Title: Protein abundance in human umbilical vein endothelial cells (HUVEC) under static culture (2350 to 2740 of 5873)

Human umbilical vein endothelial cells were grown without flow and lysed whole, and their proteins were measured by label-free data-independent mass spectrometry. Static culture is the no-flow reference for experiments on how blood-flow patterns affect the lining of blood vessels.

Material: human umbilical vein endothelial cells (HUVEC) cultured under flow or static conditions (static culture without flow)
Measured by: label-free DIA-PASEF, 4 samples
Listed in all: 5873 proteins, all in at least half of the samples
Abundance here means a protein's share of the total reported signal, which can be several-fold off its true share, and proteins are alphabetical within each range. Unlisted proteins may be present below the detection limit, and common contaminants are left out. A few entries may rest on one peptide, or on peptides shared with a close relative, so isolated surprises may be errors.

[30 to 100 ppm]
AAAS (Aladin) [Q9NRG9]; AASDHPPT (L-aminoadipate-semialdehyde dehydrogenase-phosphopantetheinyl transferase) [Q9NRN7]; AASS (Alpha-aminoadipic semialdehyde synthase, mitochondrial) [Q9UDR5]; ABCF3 (ATP-binding cassette sub-family F member 3) [Q9NUQ8]; ABI2 (Abl interactor 2) [Q9NYB9]; ABLIM1 (Actin-binding LIM protein 1) [O14639]; ACAA1 (3-ketoacyl-CoA thiolase, peroxisomal) [P09110]; ACSL4 (Long-chain-fatty-acid--CoA ligase 4) [O60488]; ADAM17 (Disintegrin and metalloproteinase domain-containing protein 17) [P78536]; ADD3 (Gamma-adducin) [Q9UEY8].
ADGRL4 (Adhesion G protein-coupled receptor L4) [Q9HBW9]; ADPGK (ADP-dependent glucokinase) [Q9BRR6]; ADRM1 (Proteasomal ubiquitin receptor ADRM1) [Q16186]; AFDN (Afadin) [P55196]; AGA (N(4)-(beta-N-acetylglucosaminyl)-L-asparaginase) [P20933]; AGK (Acylglycerol kinase, mitochondrial) [Q53H12]; AGPAT1 (1-acyl-sn-glycerol-3-phosphate acyltransferase alpha) [Q99943]; AHCYL2 (Adenosylhomocysteinase 3) [Q96HN2]; AIMP2 (Aminoacyl tRNA synthase complex-interacting multifunctional protein 2) [Q13155]; AK4 (Adenylate kinase 4, mitochondrial) [P27144].
AKR1C3 (Aldo-keto reductase family 1 member C3) [P42330]; AKT1 (RAC-alpha serine/threonine-protein kinase) [P31749]; ALG2 (Alpha-1,3/1,6-mannosyltransferase ALG2) [Q9H553]; ANKFY1 (Rabankyrin-5) [Q9P2R3]; ANKRD50 (Ankyrin repeat domain-containing protein 50) [Q9ULJ7]; ANO6 (Anoctamin-6) [Q4KMQ2]; APOE (Apolipoprotein E) [P02649]; APPL1 (DCC-interacting protein 13-alpha) [Q9UKG1]; AQR (RNA helicase aquarius) [O60306]; ARFIP2 (Arfaptin-2) [P53365].
ARGLU1 (Arginine and glutamate-rich protein 1) [Q9NWB6]; ARHGAP29 (Rho GTPase-activating protein 29) [Q52LW3]; ARL6IP6 (ADP-ribosylation factor-like protein 6-interacting protein 6) [Q8N6S5]; ARMC1 (Armadillo repeat-containing protein 1) [Q9NVT9]; ASAH1 (Acid ceramidase) [Q13510]; ASCC2 (Activating signal cointegrator 1 complex subunit 2) [Q9H1I8]; ASL (Argininosuccinate lyase) [P04424]; ASRGL1 (Isoaspartyl peptidase/L-asparaginase) [Q7L266]; ATXN7L3B (Ataxin-7-like protein 3B) [Q96GX2]; BANF1 (Barrier-to-autointegration factor) [O75531].
BCAP29 (B-cell receptor-associated protein 29) [Q9UHQ4]; BCAS2 (Pre-mRNA-splicing factor SPF27) [O75934]; BCL7C (B-cell CLL/lymphoma 7 protein family member C) [Q8WUZ0]; BET1 (BET1 homolog) [O15155]; BNIP1 (Vesicle transport protein SEC20) [Q12981]; BRCC3 (Lys-63-specific deubiquitinase BRCC36) [P46736]; C11orf68 (UPF0696 protein C11orf68) [Q9H3H3]; CALCRL (Calcitonin gene-related peptide type 1 receptor) [Q16602]; CARD16 (Caspase recruitment domain-containing protein 16) [Q5EG05]; CASTOR2/CASTOR1 (Cytosolic arginine sensor for mTORC1 subunit 2) [A6NHX0].
CBFB (Core-binding factor subunit beta) [Q13951]; CC2D1A (Coiled-coil and C2 domain-containing protein 1A) [Q6P1N0]; CCDC47 (PAT complex subunit CCDC47) [Q96A33]; CCDC6 (Coiled-coil domain-containing protein 6) [Q16204]; CCDC88C (Protein Daple) [Q9P219]; CDC42EP1 (Cdc42 effector protein 1) [Q00587]; CDC73 (Parafibromin) [Q6P1J9]; CHMP6 (Charged multivesicular body protein 6) [Q96FZ7]; CLCC1 (Chloride channel CLIC-like protein 1) [Q96S66]; CLIP1 (CAP-Gly domain-containing linker protein 1) [P30622].
CMBL (Carboxymethylenebutenolidase homolog) [Q96DG6]; CMYA5 (Cardiomyopathy-associated protein 5) [Q8N3K9]; CNOT1 (CCR4-NOT transcription complex subunit 1) [A5YKK6]; COG5 (Conserved oligomeric Golgi complex subunit 5) [Q9UP83]; COG6 (Conserved oligomeric Golgi complex subunit 6) [Q9Y2V7]; COL8A1 (Collagen alpha-1(VIII) chain) [P27658]; COX6A1 (Cytochrome c oxidase subunit 6A1, mitochondrial) [P12074]; CPNE2 (Copine-2) [Q96FN4]; CPSF1 (Cleavage and polyadenylation specificity factor subunit 1) [Q10570]; CPSF2 (Cleavage and polyadenylation specificity factor subunit 2) [Q9P2I0].
CPSF3 (Cleavage and polyadenylation specificity factor subunit 3) [Q9UKF6]; CRAT (Carnitine O-acetyltransferase) [P43155]; CYBC1 (Cytochrome b-245 chaperone 1) [Q9BQA9]; CYRIA (CYFIP-related Rac1 interactor A) [Q9H0Q0]; CYTH3/CYTH1/CYTH2 (Cytohesin-3) [O43739]; DAP (Death-associated protein 1) [P51397]; DAPK3 (Death-associated protein kinase 3) [O43293]; DCPS (m7GpppX diphosphatase) [Q96C86]; DCUN1D5 (DCN1-like protein 5) [Q9BTE7]; DDA1 (DET1- and DDB1-associated protein 1) [Q9BW61].
DDT (D-dopachrome decarboxylase) [P30046]; DDX24 (ATP-dependent RNA helicase DDX24) [Q9GZR7]; DDX39A (ATP-dependent RNA helicase DDX39A) [O00148]; DDX50 (ATP-dependent RNA helicase DDX50) [Q9BQ39]; DDX54 (ATP-dependent RNA helicase DDX54) [Q8TDD1]; DECR2 (Peroxisomal 2,4-dienoyl-CoA reductase [(3E)-enoyl-CoA-producing]) [Q9NUI1]; DEGS1 (Sphingolipid delta(4)-desaturase DES1) [O15121]; DERL1 (Derlin-1) [Q9BUN8]; DHX36 (ATP-dependent DNA/RNA helicase DHX36) [Q9H2U1]; DIAPH2 (Protein diaphanous homolog 2) [O60879].
DIPK1B (Divergent protein kinase domain 1B) [Q5VUD6]; DIPK2A (Divergent protein kinase domain 2A) [Q8NDZ4]; DNAJA3 (DnaJ homolog subfamily A member 3, mitochondrial) [Q96EY1]; DNAJC11 (DnaJ homolog subfamily C member 11) [Q9NVH1]; DPYSL4 (Dihydropyrimidinase-related protein 4) [O14531]; DPYSL5 (Dihydropyrimidinase-related protein 5) [Q9BPU6]; DUT (Deoxyuridine 5'-triphosphate nucleotidohydrolase, mitochondrial) [P33316]; DYNLT1 (Dynein light chain Tctex-type 1) [P63172]; EFL1 (Elongation factor-like GTPase 1) [Q7Z2Z2]; EIF4G3 (Eukaryotic translation initiation factor 4 gamma 3) [O43432].
ELK3 (ETS domain-containing protein Elk-3) [P41970]; ELMO1 (Engulfment and cell motility protein 1) [Q92556]; EMC3 (ER membrane protein complex subunit 3) [Q9P0I2]; EMC4 (ER membrane protein complex subunit 4) [Q5J8M3]; EMG1 (Ribosomal RNA small subunit methyltransferase NEP1) [Q92979]; EML1 (Echinoderm microtubule-associated protein-like 1) [O00423]; EML3 (Echinoderm microtubule-associated protein-like 3) [Q32P44]; ENDOD1 (Endonuclease domain-containing 1 protein) [O94919]; EXOC8 (Exocyst complex component 8) [Q8IYI6]; EXOSC9 (Exosome complex component RRP45) [Q06265].
FA2H (Fatty acid 2-hydroxylase) [Q7L5A8]; FAM114A2 (Protein FAM114A2) [Q9NRY5]; FAM136A (Protein FAM136A) [Q96C01]; FGF2 (Fibroblast growth factor 2) [P09038]; FHIP2A (FHF complex subunit HOOK interacting protein 2A) [Q5W0V3]; FHL1 (Four and a half LIM domains protein 1) [Q13642]; FHL3 (Four and a half LIM domains protein 3) [Q13643]; FMNL3 (Formin-like protein 3) [Q8IVF7]; FN3KRP (Ketosamine-3-kinase) [Q9HA64]; FNTA (Protein farnesyltransferase/geranylgeranyltransferase type-1 subunit alpha) [P49354].
FNTB (Protein farnesyltransferase subunit beta) [P49356]; FOCAD (Focadhesin) [Q5VW36]; FRMD6 (FERM domain-containing protein 6) [Q96NE9]; GABARAPL2 (Gamma-aminobutyric acid receptor-associated protein-like 2) [P60520]; GALNT7 (N-acetylgalactosaminyltransferase 7) [Q86SF2]; GAPVD1 (GTPase-activating protein and VPS9 domain-containing protein 1) [Q14C86]; GBA2 (Non-lysosomal glucosylceramidase) [Q9HCG7]; GBF1 (Golgi-specific brefeldin A-resistance guanine nucleotide exchange factor 1) [Q92538]; GCA (Grancalcin) [P28676]; GDF15 (Growth/differentiation factor 15) [Q99988].
GLIPR2 (Golgi-associated plant pathogenesis-related protein 1) [Q9H4G4]; GM2A (Ganglioside GM2 activator) [P17900]; GNB4 (Guanine nucleotide-binding protein subunit beta-4) [Q9HAV0]; GNL1 (Guanine nucleotide-binding protein-like 1) [P36915]; GOLGA2 (Golgin subfamily A member 2) [Q08379]; GOLGA3 (Golgin subfamily A member 3) [Q08378]; GOLGB1 (Golgin subfamily B member 1) [Q14789]; GPAA1 (GPI-anchor transamidase component GPAA1) [O43292]; GPD2 (Glycerol-3-phosphate dehydrogenase, mitochondrial) [P43304]; GPS1 (COP9 signalosome complex subunit 1) [Q13098].
GRB10 (Growth factor receptor-bound protein 10) [Q13322]; GRN (Progranulin) [P28799]; GSDMD (Gasdermin-D) [P57764]; GSTM1 (Glutathione S-transferase Mu 1) [P09488]; GTF2F2 (General transcription factor IIF subunit 2) [P13984]; GYS1 (Glycogen [starch] synthase, muscle) [P13807]; HCFC2 (Host cell factor 2) [Q9Y5Z7]; HDAC3 (Histone deacetylase 3) [O15379]; HGFAC (Hepatocyte growth factor activator serine protease) [Q04756]; HIGD1A (HIG1 domain family member 1A, mitochondrial) [Q9Y241].
HNRNPLL (Heterogeneous nuclear ribonucleoprotein L-like) [Q8WVV9]; HOOK3 (Protein Hook homolog 3) [Q86VS8]; HS2ST1 (Heparan sulfate 2-O-sulfotransferase 1) [Q7LGA3]; HSD17B11 (Estradiol 17-beta-dehydrogenase 11) [Q8NBQ5]; HSDL1 (Inactive hydroxysteroid dehydrogenase-like protein 1) [Q3SXM5]; HSPBP1 (Hsp70-binding protein 1) [Q9NZL4]; HYAL2 (Hyaluronidase-2) [Q12891]; IFT27 (Intraflagellar transport protein 27 homolog) [Q9BW83]; IK (Protein Red) [Q13123]; ILVBL (2-hydroxyacyl-CoA lyase 2) [A1L0T0].
IMPACT (Protein IMPACT) [Q9P2X3]; IPO4 (Importin-4) [Q8TEX9]; ISG15 (Ubiquitin-like protein ISG15) [P05161]; ITGB4 (Integrin beta-4) [P16144]; KIF2A (Kinesin-like protein KIF2A) [O00139]; LACTB (Serine beta-lactamase-like protein LACTB, mitochondrial) [P83111]; LAMB2 (Laminin subunit beta-2) [P55268]; LIG3 (DNA ligase 3) [P49916]; LIMD2 (LIM domain-containing protein 2) [Q9BT23]; LMAN2L (VIP36-like protein) [Q9H0V9].
LPCAT1 (Lysophosphatidylcholine acyltransferase 1) [Q8NF37]; LRRC8C (Volume-regulated anion channel subunit LRRC8C) [Q8TDW0]; LRRFIP2 (Leucine-rich repeat flightless-interacting protein 2) [Q9Y608]; LSG1 (Large subunit GTPase 1 homolog) [Q9H089]; LYAR (Cell growth-regulating nucleolar protein) [Q9NX58]; MAIP1 (m-AAA protease-interacting protein 1, mitochondrial) [Q8WWC4]; MAN2A1 (Alpha-mannosidase 2) [Q16706]; MAPK6 (Mitogen-activated protein kinase 6) [Q16659]; MAPK9 (Mitogen-activated protein kinase 9) [P45984]; MAVS (Mitochondrial antiviral-signaling protein) [Q7Z434].
MCCC2 (Methylcrotonoyl-CoA carboxylase beta chain, mitochondrial) [Q9HCC0]; ME1 (NADP-dependent malic enzyme) [P48163]; METTL1 (tRNA (guanine-N(7)-)-methyltransferase) [Q9UBP6]; METTL26 (Methyltransferase-like 26) [Q96S19]; MFAP1 (Microfibrillar-associated protein 1) [P55081]; MGAT1 (Alpha-1,3-mannosyl-glycoprotein 2-beta-N-acetylglucosaminyltransferase) [P26572]; MICU2 (Calcium uptake protein 2, mitochondrial) [Q8IYU8]; MLKL (Mixed lineage kinase domain-like protein) [Q8NB16]; MMUT (Methylmalonyl-CoA mutase, mitochondrial) [P22033]; MRE11 (Double-strand break repair protein MRE11) [P49959].
MRPL11 (Large ribosomal subunit protein uL11m) [Q9Y3B7]; MRPL21 (Large ribosomal subunit protein bL21m) [Q7Z2W9]; MRPL39 (Large ribosomal subunit protein mL39) [Q9NYK5]; MRPL40 (Large ribosomal subunit protein mL40) [Q9NQ50]; MRPL44 (Large ribosomal subunit protein mL44) [Q9H9J2]; MRPL47 (Large ribosomal subunit protein uL29m) [Q9HD33]; MRPL49 (Large ribosomal subunit protein mL49) [Q13405]; MRPL50 (Large ribosomal subunit protein mL50) [Q8N5N7]; MRPL54 (Large ribosomal subunit protein mL54) [Q6P161]; MRPS21 (Small ribosomal subunit protein bS21m) [P82921].
MRPS23 (Small ribosomal subunit protein mS23) [Q9Y3D9]; MRPS27 (Small ribosomal subunit protein mS27) [Q92552]; MRPS31 (Small ribosomal subunit protein mS31) [Q92665]; MRRF (Ribosome-recycling factor, mitochondrial) [Q96E11]; MT-CYB (Cytochrome b) [P00156]; MT-ND2 (NADH-ubiquinone oxidoreductase chain 2) [P03891]; MTA1 (Metastasis-associated protein MTA1) [Q13330]; MTARC2 (Mitochondrial amidoxime reducing component 2) [Q969Z3]; MTR (Methionine synthase) [Q99707]; MYBBP1A (Myb-binding protein 1A) [Q9BQG0].
MYO9B (Unconventional myosin-IXb) [Q13459]; N4BP2L2 (NEDD4-binding protein 2-like 2) [Q92802]; NAA50 (N-alpha-acetyltransferase 50) [Q9GZZ1]; NAGA (Alpha-N-acetylgalactosaminidase) [P17050]; NAPG (Gamma-soluble NSF attachment protein) [Q99747]; NAPRT (Nicotinate phosphoribosyltransferase) [Q6XQN6]; NAT14 (Probable N-acetyltransferase 14) [Q8WUY8]; NAV1 (Neuron navigator 1) [Q8NEY1]; NCOA5 (Nuclear receptor coactivator 5) [Q9HCD5]; NDRG1 (Protein NDRG1) [Q92597].
NDRG3 (Protein NDRG3) [Q9UGV2]; NDUFA11 (NADH dehydrogenase [ubiquinone] 1 alpha subcomplex subunit 11) [Q86Y39]; NDUFAB1 (Acyl carrier protein, mitochondrial) [O14561]; NDUFS8 (NADH dehydrogenase [ubiquinone] iron-sulfur protein 8, mitochondrial) [O00217]; NEDD4L (E3 ubiquitin-protein ligase NEDD4-like) [Q96PU5]; NEMF (Ribosome quality control complex subunit NEMF) [O60524]; NHLRC2 (NHL repeat-containing protein 2) [Q8NBF2]; NMD3 (60S ribosomal export protein NMD3) [Q96D46]; NME2P1 (Putative nucleoside diphosphate kinase) [O60361]; NMT2 (Glycylpeptide N-tetradecanoyltransferase 2) [O60551].
NOC3L (Nucleolar complex protein 3 homolog) [Q8WTT2]; NPEPL1 (Probable aminopeptidase NPEPL1) [Q8NDH3]; NUDT16 (U8 snoRNA-decapping enzyme) [Q96DE0]; NUDT2 (Bis(5'-nucleosyl)-tetraphosphatase [asymmetrical]) [P50583]; NUMB (Protein numb homolog) [P49757]; NUP153 (Nuclear pore complex protein Nup153) [P49790]; NUP37 (Nucleoporin Nup37) [Q8NFH4]; OSBPL5 (Oxysterol-binding protein-related protein 5) [Q9H0X9]; OXA1L (Mitochondrial inner membrane protein OXA1L) [Q15070]; PAAF1 (Proteasomal ATPase-associated factor 1) [Q9BRP4].
PBXIP1 (Pre-B-cell leukemia transcription factor-interacting protein 1) [Q96AQ6]; PCCA (Propionyl-CoA carboxylase alpha chain, mitochondrial) [P05165]; PCK2 (Phosphoenolpyruvate carboxykinase [GTP], mitochondrial) [Q16822]; PDCL (Phosducin-like protein) [Q13371]; PDE6D (Retinal rod rhodopsin-sensitive cGMP 3',5'-cyclic phosphodiesterase subunit delta) [O43924]; PELP1 (Proline-, glutamic acid- and leucine-rich protein 1) [Q8IZL8]; PES1 (Pescadillo homolog) [O00541]; PFDN5 (Prefoldin subunit 5) [Q99471]; PHPT1 (14 kDa phosphohistidine phosphatase) [Q9NRX4]; PKN1 (Serine/threonine-protein kinase N1) [Q16512].
PLA2G4A (Cytosolic phospholipase A2) [P47712]; PLCB3 (1-phosphatidylinositol 4,5-bisphosphate phosphodiesterase beta-3) [Q01970]; PLEKHO2 (Pleckstrin homology domain-containing family O member 2) [Q8TD55]; PLGRKT (Plasminogen receptor (KT)) [Q9HBL7]; PLSCR4 (Phospholipid scramblase 4) [Q9NRQ2]; PMVK (Phosphomevalonate kinase) [Q15126]; POFUT2 (GDP-fucose protein O-fucosyltransferase 2) [Q9Y2G5]; POLR2B (DNA-directed RNA polymerase II subunit RPB2) [P30876]; POLR2E (DNA-directed RNA polymerases I, II, and III subunit RPABC1) [P19388]; PPL (Periplakin) [O60437].
PPM1A (Protein phosphatase 1A) [P35813]; PPM1G (Protein phosphatase 1G) [O15355]; PPP1R9B (Neurabin-2) [Q96SB3]; PPP2R5E (Serine/threonine-protein phosphatase 2A 56 kDa regulatory subunit epsilon isoform) [Q16537]; PPP4R3A (Serine/threonine-protein phosphatase 4 regulatory subunit 3A) [Q6IN85]; PRKAR2B (cAMP-dependent protein kinase type II-beta regulatory subunit) [P31323]; PRKD2 (Serine/threonine-protein kinase D2) [Q9BZL6]; PRR14 (Proline-rich protein 14) [Q9BWN1]; PRRC2C (Protein PRRC2C) [Q9Y520]; PSMB8 (Proteasome subunit beta type-8) [P28062].
PSMG1 (Proteasome assembly chaperone 1) [O95456]; PTGES2 (Prostaglandin E synthase 2) [Q9H7Z7]; PTPN14 (Tyrosine-protein phosphatase non-receptor type 14) [Q15678]; PURA (Transcriptional activator protein Pur-alpha) [Q00577]; PWP1 (Periodic tryptophan protein 1 homolog) [Q13610]; PXN (Paxillin) [P49023]; PYCARD (Apoptosis-associated speck-like protein containing a CARD) [Q9ULZ3]; QTRT1 (Queuine tRNA-ribosyltransferase catalytic subunit 1) [Q9BXR0]; RAB3GAP1 (Rab3 GTPase-activating protein catalytic subunit) [Q15042]; RAB3GAP2 (Rab3 GTPase-activating protein non-catalytic subunit) [Q9H2M9].
RABEP2 (Rab GTPase-binding effector protein 2) [Q9H5N1]; RAD50 (DNA repair protein RAD50) [Q92878]; RAPH1 (Ras-associated and pleckstrin homology domains-containing protein 1) [Q70E73]; RBMS2 (RNA-binding motif, single-stranded-interacting protein 2) [Q15434]; RETREG3 (Reticulophagy regulator 3) [Q86VR2]; RFC5 (Replication factor C subunit 5) [P40937]; RMDN3 (Regulator of microtubule dynamics protein 3) [Q96TC7]; RNF20 (E3 ubiquitin-protein ligase BRE1A) [Q5VTR2]; RPLP1 (Large ribosomal subunit protein P1) [P05386]; RPTOR (Regulatory-associated protein of mTOR) [Q8N122].
RRM2 (Ribonucleoside-diphosphate reductase subunit M2) [P31350]; RRP1B (Ribosomal RNA processing protein 1 homolog B) [Q14684]; RRP9 (U3 small nucleolar RNA-interacting protein 2) [O43818]; RTF1 (RNA polymerase-associated protein RTF1 homolog) [Q92541]; RUFY1 (RUN and FYVE domain-containing protein 1) [Q96T51]; SACM1L (Phosphatidylinositol-3-phosphatase SAC1) [Q9NTJ5]; SART1 (U4/U6.U5 tri-snRNP-associated protein 1) [O43290]; SCARB1 (Scavenger receptor class B member 1) [Q8WTV0]; SCFD1 (Sec1 family domain-containing protein 1) [Q8WVM8]; SCRIB (Protein scribble homolog) [Q14160].
SCYL1 (N-terminal kinase-like protein) [Q96KG9]; SEC14L2 (SEC14-like protein 2) [O76054]; SEC24B (Protein transport protein Sec24B) [O95487]; SEC62 (Translocation protein SEC62) [Q99442]; SEL1L (Protein sel-1 homolog 1) [Q9UBV2]; SEPHS2 (Selenide, water dikinase 2) [Q99611]; SEPTIN8 (Septin-8) [Q92599]; SHANK3 (SH3 and multiple ankyrin repeat domains protein 3) [Q9BYB0]; SHC1 (SHC-transforming protein 1) [P29353]; SLC16A1 (Monocarboxylate transporter 1) [P53985].
SLC1A5 (Neutral amino acid transporter B(0)) [Q15758]; SLC30A1 (Proton-coupled zinc antiporter SLC30A1) [Q9Y6M5]; SLFN5 (Schlafen family member 5) [Q08AF3]; SLIT1 (Slit homolog 1 protein) [O75093]; SLTM (SAFB-like transcription modulator) [Q9NWH9]; SMAD2 (Mothers against decapentaplegic homolog 2) [Q15796]; SMARCA4 (SWI/SNF-related matrix-associated actin-dependent regulator of chromatin subfamily A member 4) [P51532]; SMARCC2 (SWI/SNF complex subunit SMARCC2) [Q8TAQ2]; SMC3 (Structural maintenance of chromosomes protein 3) [Q9UQE7]; SMNDC1 (Survival of motor neuron-related-splicing factor 30) [O75940].
SMPD4 (Sphingomyelin phosphodiesterase 4) [Q9NXE4]; SMU1 (WD40 repeat-containing protein SMU1) [Q2TAY7]; SNRK (SNF-related serine/threonine-protein kinase) [Q9NRH2]; SNRPB2 (U2 small nuclear ribonucleoprotein B'') [P08579]; SNX18 (Sorting nexin-18) [Q96RF0]; SRA1 (Steroid receptor RNA activator 1) [Q9HD15]; SRGAP2 (SLIT-ROBO Rho GTPase-activating protein 2) [O75044]; SRRM1 (Serine/arginine repetitive matrix protein 1) [Q8IYB3]; SRSF11 (Serine/arginine-rich splicing factor 11) [Q05519]; SSU72 (RNA polymerase II subunit A C-terminal domain phosphatase SSU72) [Q9NP77].
STARD3NL (STARD3 N-terminal-like protein) [O95772]; STUB1 (E3 ubiquitin-protein ligase CHIP) [Q9UNE7]; STXBP1 (Syntaxin-binding protein 1) [P61764]; STXBP2 (Syntaxin-binding protein 2) [Q15833]; SULT1E1 (Sulfotransferase 1E1) [P49888]; SUPT5H (Transcription elongation factor SPT5) [O00267]; SYNE2 (Nesprin-2) [Q8WXH0]; SYNJ2 (Synaptojanin-2) [O15056]; SYNJ2BP (Synaptojanin-2-binding protein) [P57105]; TAOK1 (Serine/threonine-protein kinase TAO1) [Q7L7X3].
TBC1D23 (TBC1 domain family member 23) [Q9NUY8]; TBC1D4 (TBC1 domain family member 4) [O60343]; TBC1D9B (TBC1 domain family member 9B) [Q66K14]; TBK1 (Serine/threonine-protein kinase TBK1) [Q9UHD2]; TBL3 (Transducin beta-like protein 3) [Q12788]; TCOF1 (Treacle protein) [Q13428]; TECR (Very-long-chain enoyl-CoA reductase) [Q9NZ01]; TGFB1 (Transforming growth factor beta-1 proprotein) [P01137]; TGFB1I1 (Transforming growth factor beta-1-induced transcript 1 protein) [O43294]; THBS4/COMP (Thrombospondin-4) [P35443].
THYN1 (Thymocyte nuclear protein 1) [Q9P016]; TIMM22 (Mitochondrial import inner membrane translocase subunit Tim22) [Q9Y584]; TMED1 (Transmembrane emp24 domain-containing protein 1) [Q13445]; TMEM106B (Transmembrane protein 106B) [Q9NUM4]; TMEM258 (Dolichyl-diphosphooligosaccharide--protein glycosyltransferase subunit TMEM258) [P61165]; TMEM70 (Transmembrane protein 70, mitochondrial) [Q9BUB7]; TMTC3 (Protein O-mannosyl-transferase TMTC3) [Q6ZXV5]; TMX4 (Thioredoxin-related transmembrane protein 4) [Q9H1E5]; TNFRSF10B (Tumor necrosis factor receptor superfamily member 10B) [O14763]; TOM1 (Target of Myb1 membrane trafficking protein) [O60784].
TOR1B (Torsin-1B) [O14657]; TPP2 (Tripeptidyl-peptidase 2) [P29144]; TRAPPC5 (Trafficking protein particle complex subunit 5) [Q8IUR0]; TRIM16 (Tripartite motif-containing protein 16) [O95361]; TRIM47 (E3 ubiquitin-protein ligase TRIM47) [Q96LD4]; TRIO (Triple functional domain protein) [O75962]; TSFM (Elongation factor Ts, mitochondrial) [P43897]; TSSC4 (U5 small nuclear ribonucleoprotein TSSC4) [Q9Y5U2]; TXN2 (Thioredoxin, mitochondrial) [Q99757]; UBA7 (Ubiquitin-like modifier-activating enzyme 7) [P41226].
UBE2A (Ubiquitin-conjugating enzyme E2 A) [P49459]; UBE2V2 (Ubiquitin-conjugating enzyme E2 variant 2) [Q15819]; UBXN7 (UBX domain-containing protein 7) [O94888]; USE1 (Vesicle transport protein USE1) [Q9NZ43]; USP15 (Ubiquitin carboxyl-terminal hydrolase 15) [Q9Y4E8]; USP39 (Ubiquitin carboxyl-terminal hydrolase 39) [Q53GS9]; VAMP8 (Vesicle-associated membrane protein 8) [Q9BV40]; VMP1 (Vacuole membrane protein 1) [Q96GC9]; VPS18 (Vacuolar protein sorting-associated protein 18 homolog) [Q9P253]; VPS25 (Vacuolar protein-sorting-associated protein 25) [Q9BRG1].
VPS33A (Vacuolar protein sorting-associated protein 33A) [Q96AX1]; VPS35L (VPS35 endosomal protein-sorting factor-like) [Q7Z3J2]; WDR5 (WD repeat-containing protein 5) [P61964]; WLS (Protein wntless homolog) [Q5T9L3]; WWTR1 (WW domain-containing transcription regulator protein 1) [Q9GZV5]; XPO5 (Exportin-5) [Q9HAV4]; XPO7 (Exportin-7) [Q9UIA9]; YIPF3 (Protein YIPF3) [Q9GZM5]; YTHDF2 (YTH domain-containing family protein 2) [Q9Y5A9]; ZDHHC13 (Palmitoyltransferase ZDHHC13) [Q8IUH4].
ZFPL1 (Zinc finger protein-like 1) [O95159].